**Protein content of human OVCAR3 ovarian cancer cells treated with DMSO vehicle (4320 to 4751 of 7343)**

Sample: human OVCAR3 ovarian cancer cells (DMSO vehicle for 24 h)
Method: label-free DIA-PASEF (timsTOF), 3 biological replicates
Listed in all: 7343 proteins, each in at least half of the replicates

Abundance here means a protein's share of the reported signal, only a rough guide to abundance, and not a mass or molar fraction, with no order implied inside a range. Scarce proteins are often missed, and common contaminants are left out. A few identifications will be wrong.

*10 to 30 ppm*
AAK1 (AP2-associated protein kinase 1); AARSD1 (Alanyl-tRNA editing protein Aarsd1); AASDHPPT (L-aminoadipate-semialdehyde dehydrogenase-phosphopantetheinyl transferase); ABCD1 (ATP-binding cassette sub-family D member 1); ABI2 (Abl interactor 2); ACACA (Acetyl-CoA carboxylase 1); ACAP2 (Arf-GAP with coiled-coil, ANK repeat and PH domain-containing protein 2); ACOT1 (Acyl-coenzyme A thioesterase 1); ADCK5 (Uncharacterized aarF domain-containing protein kinase 5); ADCY6 (Adenylate cyclase type 6); ADK (Adenosine kinase); AFG1L (AFG1-like ATPase); AFG2B (ATPase family gene 2 protein homolog B); AGL (Glycogen debranching enzyme); AGPAT1 (1-acyl-sn-glycerol-3-phosphate acyltransferase alpha); AGR2 (Anterior gradient protein 2 homolog); ALKBH7 (Alpha-ketoglutarate-dependent dioxygenase alkB homolog 7, mitochondrial); ANK2 (Ankyrin-2); ANKRD17 (Ankyrin repeat domain-containing protein 17).
ANKRD27 (Ankyrin repeat domain-containing protein 27); ANKRD52 (Serine/threonine-protein phosphatase 6 regulatory ankyrin repeat subunit C); ANKZF1 (tRNA endonuclease ANKZF1); AP3B1 (AP-3 complex subunit beta-1); ARHGEF7 (Rho guanine nucleotide exchange factor 7); ARID1B (AT-rich interactive domain-containing protein 1B); ARID5B (AT-rich interactive domain-containing protein 5B); ARIH1 (E3 ubiquitin-protein ligase ARIH1); ASCC2 (Activating signal cointegrator 1 complex subunit 2); ASCC3 (Activating signal cointegrator 1 complex subunit 3); ATAD5 (ATPase family AAA domain-containing protein 5); ATF7 (Cyclic AMP-dependent transcription factor ATF-7); ATP11A (Phospholipid-transporting ATPase IH); B3GLCT (Beta-1,3-glucosyltransferase); B3GNT2 (N-acetyllactosaminide beta-1,3-N-acetylglucosaminyltransferase 2); B4GALNT1 (Beta-1,4 N-acetylgalactosaminyltransferase 1); BABAM2 (BRISC and BRCA1-A complex member 2); BAK1 (Bcl-2 homologous antagonist/killer); BCKDK (Branched-chain alpha-ketoacid dehydrogenase kinase).
BCL7C (B-cell CLL/lymphoma 7 protein family member C); BLVRB (Flavin reductase (NADPH)); BMI1 (Polycomb complex protein BMI-1); BSCL2 (Seipin); BTF3L4 (Transcription factor BTF3 homolog 4); C2CD2 (C2 domain-containing protein 2); C2CD5 (C2 domain-containing protein 5); C9orf85 (Uncharacterized protein C9orf85); CAAP1 (Caspase activity and apoptosis inhibitor 1); CAB39 (Calcium-binding protein 39); CBR4 (3-oxoacyl-[acyl-carrier-protein] reductase); CCDC134 (Coiled-coil domain-containing protein 134); CCDC43 (Coiled-coil domain-containing protein 43); CCNB1 (G2/mitotic-specific cyclin-B1); CD58 (Lymphocyte function-associated antigen 3); CDC37L1 (Hsp90 co-chaperone Cdc37-like 1); CDC42BPB (Serine/threonine-protein kinase MRCK beta); CDCA2 (Cell division cycle-associated protein 2); CDCP1 (CUB domain-containing protein 1).
CDIPT (CDP-diacylglycerol--inositol 3-phosphatidyltransferase); CDK5 (Cyclin-dependent kinase 5); CDKAL1 (Threonylcarbamoyladenosine tRNA methylthiotransferase); CDYL (Chromodomain Y-like protein); CENPK (Centromere protein K); CEP55 (Centrosomal protein of 55 kDa); CETN3 (Centrin-3); CFAP298 (Cilia- and flagella-associated protein 298); CHCHD1 (Small ribosomal subunit protein mS37); CHCHD2 (Coiled-coil-helix-coiled-coil-helix domain-containing protein 2); CHDH (Choline dehydrogenase, mitochondrial); CHM (Rab proteins geranylgeranyltransferase component A 1); CHMP1A (Charged multivesicular body protein 1a); CHMP3 (Charged multivesicular body protein 3); CHPF (Chondroitin sulfate synthase 2); CHUK (Inhibitor of nuclear factor kappa-B kinase subunit alpha); CILP (Cartilage intermediate layer protein 1); CKS1B (Cyclin-dependent kinases regulatory subunit 1); CLDND1 (Claudin domain-containing protein 1).
CLK3 (Dual specificity protein kinase CLK3); CLMN (Calmin); CMC2 (COX assembly mitochondrial protein 2 homolog); COA6 (Cytochrome c oxidase assembly factor 6 homolog); COG1 (Conserved oligomeric Golgi complex subunit 1); COMMD4 (COMM domain-containing protein 4); COX11 (Cytochrome c oxidase assembly protein COX11, mitochondrial); CPNE2 (Copine-2); CPNE8 (Copine-8); CRACD (Capping protein-inhibiting regulator of actin dynamics); CROT (Peroxisomal carnitine O-octanoyltransferase); CSK (Tyrosine-protein kinase CSK); CTDNEP1 (CTD nuclear envelope phosphatase 1); CTNNAL1 (Alpha-catulin); CTPS2 (CTP synthase 2); CWF19L2 (CWF19-like protein 2); CYBA (Cytochrome b-245 light chain); CYSTM1 (Cysteine-rich and transmembrane domain-containing protein 1); DCAF8 (DDB1- and CUL4-associated factor 8).
DCP1A (mRNA-decapping enzyme 1A); DCTN3 (Dynactin subunit 3); DDR1 (Epithelial discoidin domain-containing receptor 1); DDX19A (ATP-dependent RNA helicase DDX19A); DEPDC1B (DEP domain-containing protein 1B); DESI2 (Deubiquitinase DESI2); DFFB (DNA fragmentation factor subunit beta); DHX34 (Probable ATP-dependent RNA helicase DHX34); DIP2B (Disco-interacting protein 2 homolog B); DNAJB14 (DnaJ homolog subfamily B member 14); DNASE2 (Deoxyribonuclease-2-alpha); DNMBP (Dynamin-binding protein); DOLK (Dolichol kinase); DROSHA (Ribonuclease 3); DTD1 (D-aminoacyl-tRNA deacylase 1); DYM (Dymeclin); DYNLRB1 (Dynein light chain roadblock-type 1); DYNLT1 (Dynein light chain Tctex-type 1); ECHDC1 (Ethylmalonyl-CoA decarboxylase).
EFCAB14 (EF-hand calcium-binding domain-containing protein 14); EIF2B2 (Translation initiation factor eIF2B subunit beta); EIF4E2 (Eukaryotic translation initiation factor 4E type 2); ELP1 (Elongator complex protein 1); EMC10 (ER membrane protein complex subunit 10); EPHX2 (Bifunctional epoxide hydrolase 2); EPN1 (Epsin-1); EPS15 (Epidermal growth factor receptor substrate 15); EPS8 (Epidermal growth factor receptor kinase substrate 8); EPS8L1 (Epidermal growth factor receptor kinase substrate 8-like protein 1); ERI1 (3'-5' exoribonuclease 1); ESS2 (Splicing factor ESS-2 homolog); ETS1 (Protein C-ets-1); ETV6 (Transcription factor ETV6); EXOC3 (Exocyst complex component 3); EXOC5 (Exocyst complex component 5); EXOC8 (Exocyst complex component 8); FAM204A (Protein FAM204A); FAM3A (Protein FAM3A).
FAM83B (Protein FAM83B); FANCD2 (Fanconi anemia group D2 protein); FAT2 (Protocadherin Fat 2); FBLN1 (Fibulin-1); FERMT2 (Fermitin family homolog 2); FLVCR1 (Choline/ethanolamine transporter FLVCR1); FNTB (Protein farnesyltransferase subunit beta); FOSL1 (Fos-related antigen 1); FOXC2 (Forkhead box protein C2); FOXJ3 (Forkhead box protein J3); FUCA2 (Plasma alpha-L-fucosidase); GALNT6 (Polypeptide N-acetylgalactosaminyltransferase 6); GBE1 (1,4-alpha-glucan-branching enzyme); GBP1 (Guanylate-binding protein 1); GCLM (Glutamate--cysteine ligase regulatory subunit); GDI1 (Rab GDP dissociation inhibitor alpha); GEMIN6 (Gem-associated protein 6); GFUS (GDP-L-fucose synthase); GGCT (Gamma-glutamylcyclotransferase).
GGT7 (Glutathione hydrolase 7); GLE1 (mRNA export factor GLE1); GLOD4 (Glyoxalase domain-containing protein 4); GMPPA (Mannose-1-phosphate guanylyltransferase regulatory subunit alpha); GNG2 (Guanine nucleotide-binding protein G(I)/G(S)/G(O) subunit gamma-2); GNG5 (Guanine nucleotide-binding protein G(I)/G(S)/G(O) subunit gamma-5); GNPDA2 (Glucosamine-6-phosphate deaminase 2); GNPTAB (N-acetylglucosamine-1-phosphotransferase subunits alpha/beta); GPATCH4 (G patch domain-containing protein 4); GPD1L (Glycerol-3-phosphate dehydrogenase 1-like protein); GPKOW (G-patch domain and KOW motifs-containing protein); GPS2 (G protein pathway suppressor 2); GPT2 (Alanine aminotransferase 2); GRIPAP1 (GRIP1-associated protein 1); GSK3B (Glycogen synthase kinase-3 beta); GTF2F1 (General transcription factor IIF subunit 1); GTPBP1 (GTP-binding protein 1); GYS1 (Glycogen [starch] synthase, muscle); HDDC2 (5'-deoxynucleotidase HDDC2).
HEATR3 (HEAT repeat-containing protein 3); HEBP1 (Heme-binding protein 1); HECTD1 (E3 ubiquitin-protein ligase HECTD1); HERC4 (Probable E3 ubiquitin-protein ligase HERC4); HLA-G (HLA class I histocompatibility antigen, alpha chain G); HMGN3 (High mobility group nucleosome-binding domain-containing protein 3); HMGXB4 (HMG domain-containing protein 4); HOMER1 (Homer protein homolog 1); HOOK2 (Protein Hook homolog 2); HTT (Huntingtin); ICAM1 (Intercellular adhesion molecule 1); IGF2BP1 (Insulin-like growth factor 2 mRNA-binding protein 1); IL10RB (Interleukin-10 receptor subunit beta); INO80 (Chromatin-remodeling ATPase INO80); INPPL1 (Phosphatidylinositol 3,4,5-trisphosphate 5-phosphatase 2); IQGAP3 (Ras GTPase-activating-like protein IQGAP3); ITGB2 (Integrin beta-2); JADE2 (E3 ubiquitin-protein ligase Jade-2); JADE3 (Protein Jade-3).
KANSL2 (KAT8 regulatory NSL complex subunit 2); KAT8 (Histone acetyltransferase KAT8); KDELR3 (ER lumen protein-retaining receptor 3); KHDC4 (KH homology domain-containing protein 4); KIAA0040 (Uncharacterized protein KIAA0040); KIF3A (Kinesin-like protein KIF3A); KTI12 (Protein KTI12 homolog); L1RE1 (LINE-1 retrotransposable element ORF1 protein); LACTB (Serine beta-lactamase-like protein LACTB, mitochondrial); LARP1B (La-related protein 1B); LCP1 (Plastin-2); LIG1 (DNA ligase 1); LIG4 (DNA ligase 4); LLGL1 (Lethal(2) giant larvae protein homolog 1); LPCAT2 (Lysophosphatidylcholine acyltransferase 2); LPCAT4 (Lysophospholipid acyltransferase LPCAT4); LRCH3 (DISP complex protein LRCH3); LRIF1 (Ligand-dependent nuclear receptor-interacting factor 1); LSM7 (U6 snRNA-associated Sm-like protein LSm7).
MAP1LC3B2/MAP1LC3B (Microtubule-associated protein 1 light chain 3 beta 2); MAP2K3 (Dual specificity mitogen-activated protein kinase kinase 3); MAP7D3 (MAP7 domain-containing protein 3); MCAM (Cell surface glycoprotein MUC18); MCFD2 (Multiple coagulation factor deficiency protein 2); MCMBP (Mini-chromosome maintenance complex-binding protein); MCUR1 (Mitochondrial calcium uniporter regulator 1); MED10 (Mediator of RNA polymerase II transcription subunit 10); MED13 (Mediator of RNA polymerase II transcription subunit 13); MED16 (Mediator of RNA polymerase II transcription subunit 16); MED26 (Mediator of RNA polymerase II transcription subunit 26); MED30 (Mediator of RNA polymerase II transcription subunit 30); METAP1D (Methionine aminopeptidase 1D, mitochondrial); MIGA1 (Mitoguardin 1); MLLT10 (Protein AF-10); MMS22L (Protein MMS22-like); MON2 (Protein MON2 homolog); MPG (DNA-3-methyladenine glycosylase); MPST (3-mercaptopyruvate sulfurtransferase).
MTCL1 (Microtubule cross-linking factor 1); MTCL2 (Microtubule cross-linking factor 2); MTERF4 (Transcription termination factor 4, mitochondrial); MTFP1 (Mitochondrial fission process protein 1); MTIF3 (Translation initiation factor IF-3, mitochondrial); MTR (Methionine synthase); MTRES1 (Mitochondrial transcription rescue factor 1); MYO10 (Unconventional myosin-X); MYO19 (Unconventional myosin-XIX); N4BP2 (NEDD4-binding protein 2); NAB1 (NGFI-A-binding protein 1); NAB2 (NGFI-A-binding protein 2); NCAPD3 (Condensin-2 complex subunit D3); NCK1 (SH2/SH3 adapter protein NCK1); NCOA6 (Nuclear receptor coactivator 6); NDC80 (Kinetochore protein NDC80 homolog); NEU1 (Sialidase-1); NFIA (Nuclear factor 1 A-type); NFKB2 (Nuclear factor NF-kappa-B p100 subunit).
NFYC (Nuclear transcription factor Y subunit gamma); NIBAN1 (Protein Niban 1); NKAP (NF-kappa-B-activating protein); NKTR (NK-tumor recognition protein); NRK (Nik-related protein kinase); NT5C (5'(3')-deoxyribonucleotidase, cytosolic type); NT5DC1 (5'-nucleotidase domain-containing protein 1); NUDT9 (ADP-ribose pyrophosphatase, mitochondrial); OGA (Protein O-GlcNAcase); OPA3 (Optic atrophy 3 protein); ORC1 (Origin recognition complex subunit 1); OTUD4 (OTU domain-containing protein 4); P3H4 (Endoplasmic reticulum protein SC65); PARP16 (Protein mono-ADP-ribosyltransferase PARP16); PATZ1 (POZ-, AT hook-, and zinc finger-containing protein 1); PAXX (Protein PAXX); PDK2 ([Pyruvate dehydrogenase (acetyl-transferring)] kinase isozyme 2, mitochondrial); PDSS1 (All trans-polyprenyl-diphosphate synthase PDSS1); PDZD8 (PDZ domain-containing protein 8).
PEX13 (Peroxisomal membrane protein PEX13); PEX19 (Peroxisomal biogenesis factor 19); PGM3 (Phosphoacetylglucosamine mutase); PHACTR4 (Phosphatase and actin regulator 4); PHF20L1 (PHD finger protein 20-like protein 1); PHF23 (PHD finger protein 23); PI4KA (Phosphatidylinositol 4-kinase alpha); PIGG (GPI ethanolamine phosphate transferase 2, catalytic subunit); PIGQ (Phosphatidylinositol N-acetylglucosaminyltransferase subunit Q); PIK3CA (Phosphatidylinositol 4,5-bisphosphate 3-kinase catalytic subunit alpha isoform); PINX1 (PIN2/TERF1-interacting telomerase inhibitor 1); PIP5K1A (Phosphatidylinositol 4-phosphate 5-kinase type-1 alpha); PKP4 (Plakophilin-4); PLEKHA5 (Pleckstrin homology domain-containing family A member 5); PML (Protein PML); PMM2 (Phosphomannomutase 2); PNKP (Bifunctional polynucleotide phosphatase/kinase); POLD2 (DNA polymerase delta subunit 2); POLR2D (DNA-directed RNA polymerase II subunit RPB4).
POLR3E (DNA-directed RNA polymerase III subunit RPC5); PPIL2 (RING-type E3 ubiquitin-protein ligase PPIL2); PPP1CC (Serine/threonine-protein phosphatase PP1-gamma catalytic subunit); PPP1R13L (RelA-associated inhibitor); PRKAA2 (5'-AMP-activated protein kinase catalytic subunit alpha-2); PRKCD (Protein kinase C delta type); PRPF18 (Pre-mRNA-splicing factor 18); PRSS23 (Serine protease 23); PSMB10 (Proteasome subunit beta type-10); PTDSS2 (Phosphatidylserine synthase 2); PTGR3 (Prostaglandin reductase 3); PTRHD1 (Putative peptidyl-tRNA hydrolase PTRHD1); PVR (Poliovirus receptor); PXN (Paxillin); QDPR (Dihydropteridine reductase); QRICH1 (Transcriptional regulator QRICH1); QTRT1 (Queuine tRNA-ribosyltransferase catalytic subunit 1); RAB27A (Ras-related protein Rab-27A); RAB29 (Ras-related protein Rab-7L1).
RALBP1 (RalA-binding protein 1); RAMAC (RNA guanine-N7 methyltransferase activating subunit); RB1 (Retinoblastoma-associated protein); RBMS1 (RNA-binding motif, single-stranded-interacting protein 1); RECQL5 (ATP-dependent DNA helicase Q5); RHBDF2 (Inactive rhomboid protein 2); RIOK2 (Serine/threonine-protein kinase RIO2); RIPK1 (Receptor-interacting serine/threonine-protein kinase 1); RMC1 (Regulator of MON1-CCZ1 complex); RNF114 (E3 ubiquitin-protein ligase RNF114); RNF126 (E3 ubiquitin-protein ligase RNF126); RNF25 (E3 ubiquitin-protein ligase RNF25); RNGTT (mRNA-capping enzyme); RPS6KA3 (Ribosomal protein S6 kinase alpha-3); RPUSD2 (Pseudouridylate synthase RPUSD2); RPUSD3 (Mitochondrial mRNA pseudouridine synthase RPUSD3); RPUSD4 (Pseudouridylate synthase RPUSD4, mitochondrial); RSAD1 (Radical S-adenosyl methionine domain-containing protein 1, mitochondrial); RSBN1 (Lysine-specific demethylase 9).
RTF2 (Replication termination factor 2); RTN2 (Reticulon-2); SCAP (Sterol regulatory element-binding protein cleavage-activating protein); SCRN1 (Secernin-1); SCYL2 (SCY1-like protein 2); SDHAF4 (Succinate dehydrogenase assembly factor 4, mitochondrial); SEMA3C (Semaphorin-3C); SERINC3 (Serine incorporator 3); SGF29 (SAGA-associated factor 29); SH3BGRL (Adapter SH3BGRL); SH3BP4 (SH3 domain-binding protein 4); SIN3B (Paired amphipathic helix protein Sin3b); SIRT6 (NAD-dependent protein deacylase sirtuin-6); SKIC3 (Superkiller complex protein 3); SLC12A6 (Solute carrier family 12 member 6); SLC27A3 (Long-chain fatty acid transport protein 3); SLC37A4 (Glucose-6-phosphate exchanger SLC37A4); SLC39A11 (Zinc transporter ZIP11); SLC41A3 (Solute carrier family 41 member 3).
SLC9A8 (Sodium/hydrogen exchanger 8); SLK (STE20-like serine/threonine-protein kinase); SMAD4 (Mothers against decapentaplegic homolog 4); SNCG (Gamma-synuclein); SNX1 (Sorting nexin-1); SNX14 (Sorting nexin-14); SPAG9 (C-Jun-amino-terminal kinase-interacting protein 4); SPATA20 (Spermatogenesis-associated protein 20); SRC (Proto-oncogene tyrosine-protein kinase Src); SRD5A3 (Polyprenal reductase); SRPK2 (SRSF protein kinase 2); SSH3 (Protein phosphatase Slingshot homolog 3); STAU2 (Double-stranded RNA-binding protein Staufen homolog 2); STEAP1 (STEAP1 protein); STRN3 (Striatin-3); STX18 (Syntaxin-18); SVIL (Supervillin); TACC1 (Transforming acidic coiled-coil-containing protein 1); TAF1 (Transcription initiation factor TFIID subunit 1).
TAF7 (Transcription initiation factor TFIID subunit 7); TARBP2 (RISC-loading complex subunit TARBP2); TASOR2 (Protein TASOR 2); TAX1BP3 (Tax1-binding protein 3); TBCD (Tubulin-specific chaperone D); TCF25 (Ribosome quality control complex subunit TCF25); TENT4B (Terminal nucleotidyltransferase 4B); TFCP2 (Alpha-globin transcription factor CP2); TGFB2 (Transforming growth factor beta-2 proprotein); THBS3 (Thrombospondin-3); THEM4 (Acyl-coenzyme A thioesterase THEM4); TJP3 (Tight junction protein ZO-3); TLE3 (Transducin-like enhancer protein 3); TMC6 (Transmembrane channel-like protein 6); TMEM106B (Transmembrane protein 106B); TMEM120A (Transmembrane protein 120A); TMEM14C (Transmembrane protein 14C); TMEM177 (Transmembrane protein 177); TMEM267 (Transmembrane protein 267).
TMEM63A (Mechanosensitive cation channel TMEM63A); TMOD1 (Tropomodulin-1); TMUB2 (Transmembrane and ubiquitin-like domain-containing protein 2); TNFRSF10B (Tumor necrosis factor receptor superfamily member 10B); TNPO2 (Transportin-2); TOM1L2 (TOM1-like protein 2); TP53BP2 (Apoptosis-stimulating of p53 protein 2); TREX1 (Three-prime repair exonuclease 1); TRIM32 (E3 ubiquitin-protein ligase TRIM32); TRIM65 (E3 ubiquitin-protein ligase TRIM65); TRIO (Triple functional domain protein); TRIQK (Triple QxxK/R motif-containing protein); TRMT61B (tRNA (adenine(58)-N(1))-methyltransferase, mitochondrial); TRPS1 (Zinc finger transcription factor Trps1); TTF1 (Transcription termination factor 1); TUT1 (Speckle targeted PIP5K1A-regulated poly(A) polymerase); TUT4 (Terminal uridylyltransferase 4); UACA (Uveal autoantigen with coiled-coil domains and ankyrin repeats); UBE2J1 (Ubiquitin-conjugating enzyme E2 J1).
UBE2S (Ubiquitin-conjugating enzyme E2 S); UBE3C (Ubiquitin-protein ligase E3C); UBLCP1 (Ubiquitin-like domain-containing CTD phosphatase 1); UBQLN2 (Ubiquilin-2); UNC119B (Protein unc-119 homolog B); USP34 (Ubiquitin carboxyl-terminal hydrolase 34); USP48 (Ubiquitin carboxyl-terminal hydrolase 48); VAC14 (Protein VAC14 homolog); VASP (Vasodilator-stimulated phosphoprotein); VPS18 (Vacuolar protein sorting-associated protein 18 homolog); VRK3 (Serine/threonine-protein kinase VRK3); WASHC5 (WASH complex subunit 5); WDFY3 (WD repeat and FYVE domain-containing protein 3); WDR41 (WD repeat-containing protein 41); WDR44 (WD repeat-containing protein 44); WDR70 (WD repeat-containing protein 70); WDR89 (WD repeat-containing protein 89); WRAP73 (WD repeat-containing protein WRAP73); XPC (DNA repair protein complementing XP-C cells).
XPO4 (Exportin-4); XRCC4 (DNA repair protein XRCC4); YIPF3 (Protein YIPF3); YJU2 (Splicing factor YJU2); ZC3H7A (Zinc finger CCCH domain-containing protein 7A); ZC3H8 (Zinc finger CCCH domain-containing protein 8); ZFP36L2 (mRNA decay activator protein ZFP36L2); ZNF24 (Zinc finger protein 24); ZNF331 (Zinc finger protein 331); ZNF414 (Zinc finger protein 414); ZNF460 (Zinc finger protein 460); ZNF608 (Zinc finger protein 608); ZNF740 (Zinc finger protein 740); ZNHIT2 (Zinc finger HIT domain-containing protein 2).